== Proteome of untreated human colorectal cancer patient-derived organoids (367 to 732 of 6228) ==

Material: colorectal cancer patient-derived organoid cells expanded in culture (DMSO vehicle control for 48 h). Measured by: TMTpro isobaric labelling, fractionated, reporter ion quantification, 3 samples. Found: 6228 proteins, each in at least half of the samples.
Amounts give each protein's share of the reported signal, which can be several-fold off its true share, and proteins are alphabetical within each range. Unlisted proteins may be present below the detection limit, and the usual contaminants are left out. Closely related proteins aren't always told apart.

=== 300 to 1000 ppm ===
• ABCB1 ATP-dependent translocase ABCB1
• ABCE1 ATP-binding cassette sub-family E member 1
• ABCF2 ATP-binding cassette sub-family F member 2
• ACACA Acetyl-CoA carboxylase 1
• ACAD9 Complex I assembly factor ACAD9, mitochondrial
• ACADM Medium-chain specific acyl-CoA dehydrogenase, mitochondrial
• ACAT1 Acetyl-CoA acetyltransferase, mitochondrial
• ACIN1 Apoptotic chromatin condensation inducer in the nucleus
• ACSL5 Long-chain-fatty-acid--CoA ligase 5
• ACTR3 Actin-related protein 3
• ACY1 Aminoacylase-1
• ADAR Double-stranded RNA-specific adenosine deaminase
• ADH5 Alcohol dehydrogenase class-3
• ADK Adenosine kinase
• AFDN Afadin
• AFG3L2 Mitochondrial inner membrane m-AAA protease component AFG3L2
• AGL Glycogen debranching enzyme
• AHCTF1 Protein ELYS
• AHSA1 Activator of 90 kDa heat shock protein ATPase homolog 1
• AIMP1 Aminoacyl tRNA synthase complex-interacting multifunctional protein 1
• AIMP2 Aminoacyl tRNA synthase complex-interacting multifunctional protein 2
• AK3 GTP:AMP phosphotransferase AK3, mitochondrial
• AKAP9 A-kinase anchor protein 9
• AKR1A1 Aldo-keto reductase family 1 member A1
• ALDH1B1 Aldehyde dehydrogenase X, mitochondrial
• ALDH7A1 Alpha-aminoadipic semialdehyde dehydrogenase
• ANXA1 Annexin A1
• ANXA11 Annexin A11
• ANXA13 Annexin A13
• ANXA3 Annexin A3
• ANXA4 Annexin A4
• ANXA6 Annexin A6
• AP1G1 AP-1 complex subunit gamma-1
• AP3B1 AP-3 complex subunit beta-1
• AP3D1 AP-3 complex subunit delta-1
• ARHGEF1 Rho guanine nucleotide exchange factor 1
• ASPH Aspartyl/asparaginyl beta-hydroxylase
• ATP13A1 Endoplasmic reticulum transmembrane helix translocase
• ATP5F1C ATP synthase F(1) complex subunit gamma, mitochondrial
• ATP5PD ATP synthase peripheral stalk subunit d, mitochondrial
• ATXN2L Ataxin-2-like protein
• BAZ1B Tyrosine-protein kinase BAZ1B
• BCLAF1 Bcl-2-associated transcription factor 1
• BPHL Serine hydrolase BPHL
• BZW2 eIF5-mimic protein 1
• CALM3 Calmodulin-3
• CAPNS1 Calpain small subunit 1
• CAPZB F-actin-capping protein subunit beta
• CBX5 Chromobox protein homolog 5
• CCAR2 Cell cycle and apoptosis regulator protein 2
• CCT4 T-complex protein 1 subunit delta
• CDC37 Hsp90 co-chaperone Cdc37
• CDC42 Cell division control protein 42 homolog
• CEBPZ CCAAT/enhancer-binding protein zeta
• CGN Cingulin
• CLIC1 Chloride intracellular channel protein 1
• CMAS N-acylneuraminate cytidylyltransferase
• CNN2 Calponin-2
• CNOT1 CCR4-NOT transcription complex subunit 1
• COPG1 Coatomer subunit gamma-1
• COTL1 Coactosin-like protein
• COX4I1 Cytochrome c oxidase subunit 4 isoform 1, mitochondrial
• COX5B Cytochrome c oxidase subunit 5B, mitochondrial
• CPT2 Carnitine O-palmitoyltransferase 2, mitochondrial
• CRYZ Quinone oxidoreductase
• CSDE1 Cold shock domain-containing protein E1
• CTNNB1 Catenin beta-1
• CTNNBL1 Beta-catenin-like protein 1
• CTSD Cathepsin D
• CTTN Src substrate cortactin
• CUL3 Cullin-3
• CUL4B Cullin-4B
• CYB5B Cytochrome b5 type B
• CYFIP1 Cytoplasmic FMR1-interacting protein 1
• DBI Acyl-CoA-binding protein
• DDX17 Probable ATP-dependent RNA helicase DDX17
• DDX23 Probable ATP-dependent RNA helicase DDX23
• DECR1 2,4-dienoyl-CoA reductase [(3E)-enoyl-CoA-producing], mitochondrial
• DENND4C DENN domain-containing protein 4C
• DIAPH2 Protein diaphanous homolog 2
• DIS3 Exosome complex exonuclease RRP44
• DNAJA1 DnaJ homolog subfamily A member 1
• DNAJA2 DnaJ homolog subfamily A member 2
• DNAJC2 DnaJ homolog subfamily C member 2
• DNAJC3 DnaJ homolog subfamily C member 3
• DNM1L Dynamin-1-like protein
• DNM2 Dynamin-2
• DNMT1 DNA (cytosine-5)-methyltransferase 1
• DPEP1 Dipeptidase 1
• DPYSL2 Dihydropyrimidinase-related protein 2
• DSG2 Desmoglein-2
• DSTN Destrin
• ECHS1 Enoyl-CoA hydratase, mitochondrial
• ECPAS Proteasome adapter and scaffold protein ECM29
• EEF1B2 Elongation factor 1-beta
• EEF1D Elongation factor 1-delta
• EFHD2 EF-hand domain-containing protein D2
• EHD1 EH domain-containing protein 1
• EHD4 EH domain-containing protein 4
• EIF2S1 Eukaryotic translation initiation factor 2 subunit 1
• EIF3CL Eukaryotic translation initiation factor 3 subunit C-like protein
• EIF3D Eukaryotic translation initiation factor 3 subunit D
• EIF3E Eukaryotic translation initiation factor 3 subunit E
• EIF3H Eukaryotic translation initiation factor 3 subunit H
• EIF3I Eukaryotic translation initiation factor 3 subunit I
• EIF3J Eukaryotic translation initiation factor 3 subunit J
• EIF3L Eukaryotic translation initiation factor 3 subunit L
• EIF4A1 Eukaryotic initiation factor 4A-I
• EIF4A3 Eukaryotic initiation factor 4A-III
• EIF4B Eukaryotic translation initiation factor 4B
• EIF5 Eukaryotic translation initiation factor 5
• EIF6 Eukaryotic translation initiation factor 6
• EML4 Echinoderm microtubule-associated protein-like 4
• EPCAM Epithelial cell adhesion molecule
• EPPK1 Epiplakin
• ERAP1 Endoplasmic reticulum aminopeptidase 1
• ERC1 ELKS/Rab6-interacting/CAST family member 1
• ERLIN2 Erlin-2
• ERMP1 Endoplasmic reticulum metallopeptidase 1
• ETFA Electron transfer flavoprotein subunit alpha, mitochondrial
• EVPL Envoplakin
• FAM120A Constitutive coactivator of PPAR-gamma-like protein 1
• FBL rRNA 2'-O-methyltransferase fibrillarin
• FCGBP IgGFc-binding protein
• FERMT1 Fermitin family homolog 1
• FLII Protein flightless-1 homolog
• FUBP1 Far upstream element-binding protein 1
• G6PD Glucose-6-phosphate 1-dehydrogenase
• GAK Cyclin-G-associated kinase
• GCC2 GRIP and coiled-coil domain-containing protein 2
• GCLC Glutamate--cysteine ligase catalytic subunit
• GFM1 Elongation factor G, mitochondrial
• GGH Gamma-glutamyl hydrolase
• GLOD4 Glyoxalase domain-containing protein 4
• GLUD1 Glutamate dehydrogenase 1, mitochondrial
• GMDS GDP-mannose 4,6 dehydratase
• GOT2 Aspartate aminotransferase, mitochondrial
• GSTK1 Glutathione S-transferase kappa 1
• GTPBP4 GTP-binding protein 4
• HARS1 Histidine--tRNA ligase, cytoplasmic
• HCFC1 Host cell factor 1
• HK2 Hexokinase-2
• HM13 Signal peptide peptidase
• HMBS Porphobilinogen deaminase
• HNRNPA1 Heterogeneous nuclear ribonucleoprotein A1
• HNRNPC Heterogeneous nuclear ribonucleoproteins C1/C2
• HNRNPD Heterogeneous nuclear ribonucleoprotein D0
• HNRNPUL1 Heterogeneous nuclear ribonucleoprotein U-like protein 1
• HNRNPUL2 Heterogeneous nuclear ribonucleoprotein U-like protein 2
• HOOK1 Protein Hook homolog 1
• HSD17B12 Very-long-chain 3-oxoacyl-CoA reductase
• HTATSF1 17S U2 SnRNP complex component HTATSF1
• IDE Insulin-degrading enzyme
• IGF2BP1 Insulin-like growth factor 2 mRNA-binding protein 1
• IGF2BP3 Insulin-like growth factor 2 mRNA-binding protein 3
• ILF2 Interleukin enhancer-binding factor 2
• IMPDH2 Inosine-5'-monophosphate dehydrogenase 2
• IST1 IST1 homolog
• ITGB1 Integrin beta-1
• ITGB4 Integrin beta-4
• ITPR3 Inositol 1,4,5-trisphosphate-gated calcium channel ITPR3
• KHSRP Far upstream element-binding protein 2
• LAMA1 Laminin subunit alpha-1
• LAMC1 Laminin subunit gamma-1
• LBR Delta(14)-sterol reductase LBR
• LETM1 Mitochondrial proton/calcium exchanger protein
• LGALS3 Galectin-3
• LGALS3BP Galectin-3-binding protein
• LIMA1 LIM domain and actin-binding protein 1
• LMNB2 Lamin-B2
• LRBA Lipopolysaccharide-responsive and beige-like anchor protein
• LRRC59 Leucine-rich repeat-containing protein 59
• LUC7L2 Putative RNA-binding protein Luc7-like 2
• LUC7L3 Luc7-like protein 3
• MAOA Amine oxidase [flavin-containing] A
• MARS1 Methionine--tRNA ligase, cytoplasmic
• MAT2A S-adenosylmethionine synthase isoform type-2
• MATR3 Matrin-3
• MCCC2 Methylcrotonoyl-CoA carboxylase beta chain, mitochondrial
• MCM2 DNA replication licensing factor MCM2
• MCM3 DNA replication licensing factor MCM3
• MCM5 DNA replication licensing factor MCM5
• MCM6 DNA replication licensing factor MCM6
• ME1 NADP-dependent malic enzyme
• MIA3 Transport and Golgi organization protein 1 homolog
• MPST 3-mercaptopyruvate sulfurtransferase
• MRE11 Double-strand break repair protein MRE11
• MRPS5 Small ribosomal subunit protein uS5m
• MSH2 DNA mismatch repair protein Msh2
• MSH6 DNA mismatch repair protein Msh6
• MTDH Protein LYRIC
• MUC2 Mucin-2
• MYBBP1A Myb-binding protein 1A
• MYL6 Myosin light polypeptide 6
• MYO1B Unconventional myosin-Ib
• NAA15 N-alpha-acetyltransferase 15, NatA auxiliary subunit
• NANS N-acetylneuraminate-9-phosphate synthase
• NARS1 Asparagine--tRNA ligase, cytoplasmic
• NCAPD2 Condensin complex subunit 1
• NCKAP1 Nck-associated protein 1
• NDUFA9 NADH dehydrogenase [ubiquinone] 1 alpha subcomplex subunit 9, mitochondrial
• NDUFS1 NADH-ubiquinone oxidoreductase 75 kDa subunit, mitochondrial
• NHERF1 Na(+)/H(+) exchange regulatory cofactor NHE-RF1
• NIBAN2 Protein Niban 2
• NIT2 Omega-amidase NIT2
• NOP2 28S rRNA (cytosine(4447)-C(5))-methyltransferase
• NOP58 Nucleolar protein 58
• NSDHL Sterol-4-alpha-carboxylate 3-dehydrogenase, decarboxylating
• NSF Vesicle-fusing ATPase
• NSFL1C NSFL1 cofactor p47
• NSUN2 RNA cytosine C(5)-methyltransferase NSUN2
• NUCB2 Nucleobindin-2
• NUP205 Nuclear pore complex protein Nup205
• NUP54 Nucleoporin p54
• NUP98 Nuclear pore complex protein Nup98-Nup96
• OLFM4 Olfactomedin-4
• OPA1 Dynamin-like GTPase OPA1, mitochondrial
• OSBP Oxysterol-binding protein 1
• PABPC4 Polyadenylate-binding protein 4
• PAK2 Serine/threonine-protein kinase PAK 2
• PARK7 Parkinson disease protein 7
• PARP4 Protein mono-ADP-ribosyltransferase PARP4
• PDHA1 Pyruvate dehydrogenase E1 component subunit alpha, somatic form, mitochondrial
• PDHB Pyruvate dehydrogenase E1 component subunit beta, mitochondrial
• PDLIM1 PDZ and LIM domain protein 1
• PDS5B Sister chromatid cohesion protein PDS5 homolog B
• PEBP1 Phosphatidylethanolamine-binding protein 1
• PFAS Phosphoribosylformylglycinamidine synthase
• PGAM1 Phosphoglycerate mutase 1
• PGM2 Phosphopentomutase
• PGRMC1 Membrane-associated progesterone receptor component 1
• PHB1 Prohibitin 1
• PITRM1 Presequence protease, mitochondrial
• PLAA Phospholipase A-2-activating protein
• PLIN3 Perilipin-3
• PLS3 Plastin-3
• PMM2 Phosphomannomutase 2
• PNP Purine nucleoside phosphorylase
• PNPT1 Polyribonucleotide nucleotidyltransferase 1, mitochondrial
• POF1B Protein POF1B
• POLR2A DNA-directed RNA polymerase II subunit RPB1
• PPM1G Protein phosphatase 1G
• PPP2R1A Serine/threonine-protein phosphatase 2A 65 kDa regulatory subunit A alpha isoform
• PRKAR2A cAMP-dependent protein kinase type II-alpha regulatory subunit
• PRPF40A Pre-mRNA-processing factor 40 homolog A
• PRRC2C Protein PRRC2C
• PSAP Prosaposin
• PSMA1 Proteasome subunit alpha type-1
• PSMA5 Proteasome subunit alpha type-5
• PSMA7 Proteasome subunit alpha type-7
• PSMC2 26S proteasome regulatory subunit 7
• PSMC6 26S proteasome regulatory subunit 10B
• PSMD11 26S proteasome non-ATPase regulatory subunit 11
• PSMD12 26S proteasome non-ATPase regulatory subunit 12
• PSME1 Proteasome activator complex subunit 1
• PSME3 Proteasome activator complex subunit 3
• PTGES2 Prostaglandin E synthase 2
• PTPN1 Tyrosine-protein phosphatase non-receptor type 1
• PUM3 Pumilio homolog 3
• PUS7 Pseudouridylate synthase 7 homolog
• PYGL Glycogen phosphorylase, liver form
• RAD23B UV excision repair protein RAD23 homolog B
• RALY RNA-binding protein Raly
• RAN GTP-binding nuclear protein Ran
• RANBP1 Ran-specific GTPase-activating protein
• RANGAP1 Ran GTPase-activating protein 1
• RBM12 RNA-binding protein 12
• RBM14 RNA-binding protein 14
• RECQL ATP-dependent DNA helicase Q1
• RNF213 E3 ubiquitin-protein ligase RNF213
• RNPEP Aminopeptidase B
• RO60 RNA-binding protein RO60
• RPL10A Large ribosomal subunit protein uL1
• RPL11 Large ribosomal subunit protein uL5
• RPL13 Large ribosomal subunit protein eL13
• RPL13A Large ribosomal subunit protein uL13
• RPL17 Large ribosomal subunit protein uL22
• RPL18A Large ribosomal subunit protein eL20
• RPL19 Large ribosomal subunit protein eL19
• RPL21 Large ribosomal subunit protein eL21
• RPL23 Large ribosomal subunit protein uL14
• RPL24 Large ribosomal subunit protein eL24
• RPN2 Dolichyl-diphosphooligosaccharide--protein glycosyltransferase subunit 2
• RPS11 Small ribosomal subunit protein uS17
• RPS13 Small ribosomal subunit protein uS15
• RPS16 Small ribosomal subunit protein uS9
• RPS17 Small ribosomal subunit protein eS17
• RPS18 Small ribosomal subunit protein uS13
• RPS24 Small ribosomal subunit protein eS24
• RPS25 Small ribosomal subunit protein eS25
• RPS4X Small ribosomal subunit protein eS4, X isoform
• RPS5 Small ribosomal subunit protein uS7
• RPS6KA1 Ribosomal protein S6 kinase alpha-1
• RPS7 Small ribosomal subunit protein eS7
• RPS9 Small ribosomal subunit protein uS4
• RPSA Small ribosomal subunit protein uS2
• RTRAF RNA transcription, translation and transport factor protein
• S100A6 Protein S100-A6
• SAE1 SUMO-activating enzyme subunit 1
• SAFB Scaffold attachment factor B1
• SBDS Ribosome maturation protein SBDS
• SCARB2 Lysosome membrane protein 2
• SDF4 45 kDa calcium-binding protein
• SELENBP1 Methanethiol oxidase
• SERPINB6 Serpin B6
• SERPINH1 Serpin H1
• SF3A3 Splicing factor 3A subunit 3
• SHMT2 Serine hydroxymethyltransferase, mitochondrial
• SHTN1 Shootin-1
• SLC25A13 Electrogenic aspartate/glutamate antiporter SLC25A13, mitochondrial
• SLC3A2 Amino acid transporter heavy chain SLC3A2
• SMARCA5 SWI/SNF-related matrix-associated actin-dependent regulator of chromatin subfamily A member 5
• SMU1 WD40 repeat-containing protein SMU1
• SNRPD2 Small nuclear ribonucleoprotein Sm D2
• SOD1 Superoxide dismutase [Cu-Zn]
• SON Protein SON
• SQOR Sulfide:quinone oxidoreductase, mitochondrial
• SRI Sorcin
• SRP54 Signal recognition particle subunit SRP54
• SRPRA Signal recognition particle receptor subunit alpha
• SRRM2 Serine/arginine repetitive matrix protein 2
• SRSF1 Serine/arginine-rich splicing factor 1
• SRSF3 Serine/arginine-rich splicing factor 3
• SSRP1 FACT complex subunit SSRP1
• ST13 Hsc70-interacting protein
• STMN1 Stathmin
• STRAP Serine-threonine kinase receptor-associated protein
• STT3A Dolichyl-diphosphooligosaccharide--protein glycosyltransferase subunit STT3A
• SUCLA2 Succinate--CoA ligase [ADP-forming] subunit beta, mitochondrial
• SUCLG2 Succinate--CoA ligase [GDP-forming] subunit beta, mitochondrial
• SUGT1 Protein SGT1 homolog
• SUPT5H Transcription elongation factor SPT5
• TBRG4 FAST kinase domain-containing protein 4
• TES Testin
• TFAM Transcription factor A, mitochondrial
• TFG Protein TFG
• THRAP3 Thyroid hormone receptor-associated protein 3
• TJP1 Tight junction protein 1
• TKFC Triokinase/FMN cyclase
• TMOD3 Tropomodulin-3
• TNKS1BP1 182 kDa tankyrase-1-binding protein
• TOP2A DNA topoisomerase 2-alpha
• TPD52L2 Tumor protein D54
• TPM4 Tropomyosin alpha-4 chain
• TRIP11 Thyroid receptor-interacting protein 11
• TRMT10C tRNA methyltransferase 10 homolog C
• TSG101 Tumor susceptibility gene 101 protein
• TSN Translin
• TTLL12 Tubulin--tyrosine ligase-like protein 12
• TUBB Tubulin beta chain
• UBA6 Ubiquitin-like modifier-activating enzyme 6
• UBAP2L Ubiquitin-associated protein 2-like
• UBE2N Ubiquitin-conjugating enzyme E2 N
• UBTF Nucleolar transcription factor 1
• UNC45A Protein unc-45 homolog A
• UQCRC2 Cytochrome b-c1 complex subunit 2, mitochondrial
• USO1 General vesicular transport factor p115
• USP14 Ubiquitin carboxyl-terminal hydrolase 14
• USP9X Ubiquitin carboxyl-terminal hydrolase 9X
• UTP14A U3 small nucleolar RNA-associated protein 14 homolog A
• UTRN Utrophin
• VDAC2 Non-selective voltage-gated ion channel VDAC2
• XPNPEP1 Xaa-Pro aminopeptidase 1
• YWHAG 14-3-3 protein gamma
• YWHAH 14-3-3 protein eta
• ZNF638 Zinc finger protein 638